Mycolicibacterium smegmatis Acetyltransferase (MSMEG_0773)

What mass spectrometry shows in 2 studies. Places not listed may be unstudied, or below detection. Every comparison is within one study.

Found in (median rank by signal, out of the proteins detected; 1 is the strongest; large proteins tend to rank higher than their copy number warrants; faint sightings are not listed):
- cultured cells: no. 1400 of 2500 (2 studies, 360 to 2400)

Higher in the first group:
- zinc-limited vs zinc-replete medium [Mycolicibacterium smegmatis mc2155 wild-type cultures]: quantified only in WT zinc-limited (n=3)
- altRP complement vs ΔaltRP mutant, both zinc-limited [Mycolicibacterium smegmatis mc2155 altRP deletion mutant complemented with altRP in trans cultures vs Mycolicibacterium smegmatis mc2155 altRP operon deletion mutant cultures]: quantified only in Complement zinc-limited (n=3)

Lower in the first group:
- ΔaltRP mutant vs wild type, both zinc-limited [Mycolicibacterium smegmatis mc2155 altRP operon deletion mutant cultures vs Mycolicibacterium smegmatis mc2155 wild-type cultures]: quantified only in WT zinc-limited (n=3)